Caenorhabditis elegans Protein Skeletor (CELE_F20D1.3)

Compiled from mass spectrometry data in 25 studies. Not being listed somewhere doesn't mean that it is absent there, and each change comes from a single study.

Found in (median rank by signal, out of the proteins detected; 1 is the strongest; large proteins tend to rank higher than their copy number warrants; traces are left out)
• dauer larva: rank 890 of 3100 (1 study)
• whole worm: rank 650 of 1400 (1 study)
• embryo: rank 940 of 1900 (1 study)
• whole organism: rank 1600 of 4100 (6 studies, 670 to 2300)
• adult worm: rank 1100 of 2100 (1 study)
• L4 larva: rank 1100 of 1700 (1 study)
• whole body: rank 2000 of 5100 (5 studies, 1200 to 2500)
• whole animal: rank 2000 of 4300 (5 studies, 260 to 2400)
• larva: rank 1800 of 3300 (1 study)
• young adult: rank 3200 of 5200 (2 studies, 2700 to 3800)

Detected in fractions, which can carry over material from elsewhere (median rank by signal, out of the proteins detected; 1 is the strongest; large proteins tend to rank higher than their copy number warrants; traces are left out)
• whole animal, polysomes: rank 880 of 2900 (1 study)

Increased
• single whole adult Caenorhabditis elegans worms | adult day 10 vs adult day 1 | 2.9x (n=10)
• single whole adult Caenorhabditis elegans worms | adult day 5 vs adult day 1 | 3.8x (n=11)
• whole L1 larvae of Caenorhabditis elegans (wild type N2) | UV-B (60 mJ/cm2, 6 h) vs mock treatment | 2.4x (n=5)
• whole L1 larvae of Caenorhabditis elegans lin-52(n771) mutants | UV-B (60 mJ/cm2, 6 h) vs mock treatment | 2.3x (n=5)
• insoluble protein aggregates from Caenorhabditis elegans | day 6 vs day 0, wild type | 5.8x (n=3)
• whole adult C. elegans worms | day 5 vs day 1 of adulthood, wild type | 1.9x (n=4)
• whole adult C. elegans worms | day 15 vs day 1 of adulthood, wild type | 2.6x (n=4)
• whole adult Caenorhabditis elegans worms fed E. coli HT115 | adult day 12 vs adult day 2, both control RNAi | 1.8x (n=5)
• 1-day-old adult Caenorhabditis elegans wild-type worms | cisplatin (300 ug/ml, 6 h) vs untreated | 1.4x (n=4)
• 1-day-old adult Caenorhabditis elegans sek-1 mutant worms | cisplatin (300 ug/ml, 6 h) vs untreated, in sek-1 mutants | 1.4x (n=4)

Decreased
• whole daf-2(e1370) mutant Caenorhabditis elegans larvae | L3 larvae (exiting dauer) vs dauer larvae | 6.5x (n=3)